**rpl-23A.2 (Large ribosomal subunit protein uL23B), Caenorhabditis elegans**

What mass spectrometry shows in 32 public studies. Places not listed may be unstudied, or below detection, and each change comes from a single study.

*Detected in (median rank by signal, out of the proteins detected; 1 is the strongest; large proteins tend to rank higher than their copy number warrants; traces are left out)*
- adult worm [rank 26 of 2100 (1 study)]
- gonad [rank 62 of 2500 (1 study)]
- gravid adult [rank 73 of 3400 (1 study)]
- whole organism [rank 86 of 4100 (6 studies, 25 to 550)]
- whole body [rank 140 of 4900 (8 studies, middle half 120 to 290)]
- embryo [rank 94 of 1900 (1 study)]
- L4 larva [rank 150 of 3800 (2 studies, 130 to 160)]
- germline [rank 64 of 720 (1 study)]
- intestine [rank 180 of 2100 (1 study)]
- larva [rank 260 of 3300 (1 study)]
- whole worm [rank 170 of 1400 (1 study)]
- whole animal [rank 400 of 4700 (4 studies, 230 to 460)]
- young adult [rank 440 of 4900 (3 studies, 160 to 870)]
- dauer larva [rank 700 of 3100 (1 study)]

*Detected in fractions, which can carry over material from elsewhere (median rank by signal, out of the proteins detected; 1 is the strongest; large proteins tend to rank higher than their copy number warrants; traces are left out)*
- L4 larva, mitochondria [rank 59 of 5900 (1 study)]
- whole animal, polysomes [rank 67 of 2900 (1 study)]
- whole animal, insoluble fraction [rank 130 of 3900 (1 study)]
- whole-animal lysate, soluble fraction [rank 290 of 4000 (1 study)]
- larva, soluble fraction [rank 130 of 790 (1 study)]
- whole-animal lysate, insoluble fraction [rank 260 of 2700 (1 study)]

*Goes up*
- whole daf-2(e1370) mutant Caenorhabditis elegans larvae | L3 larvae (exiting dauer) vs dauer larvae | 5.6x (n=3)
- insoluble fraction of lysate from non-synchronized hsp-17 deletion Caenorhabditis elegans heated at 37 °C | added Hsp16.2 vs no added chaperone | 5.3x (n=4)
- whole adult C. elegans worms | daf-2(e1370) vs wild type, both at day 15 of adulthood | 1.9x (n=4)

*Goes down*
- single whole adult Caenorhabditis elegans worms | adult day 10 vs adult day 1 | 3.9x (n=10)
- single whole adult Caenorhabditis elegans worms | adult day 5 vs adult day 1 | 3.7x (n=11)
- soluble fraction of lysate from non-synchronized hsp-17 deletion Caenorhabditis elegans heated at 37 °C | added Hsp17 vs no added chaperone | 1.5x (n=4)
- whole adult C. elegans worms | day 5 vs day 1 of adulthood, wild type | 1.7x (n=4)
- whole adult C. elegans worms | day 15 vs day 1 of adulthood, wild type | 3.8x (n=4)
- whole adult Caenorhabditis elegans worms fed E. coli HT115 | tif-1A RNAi vs control RNAi at adult day 12 | 1.7x (n=5)
- whole adult Caenorhabditis elegans worms fed E. coli HT115 | adult day 12 vs adult day 2, both control RNAi | 1.9x (n=5)

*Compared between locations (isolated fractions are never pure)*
- Caenorhabditis elegans | gonad vs intestine, single-worm tissue | 2.3x higher (n=6)
- Caenorhabditis elegans | gonad vs intestine | 2.1x higher (n=3)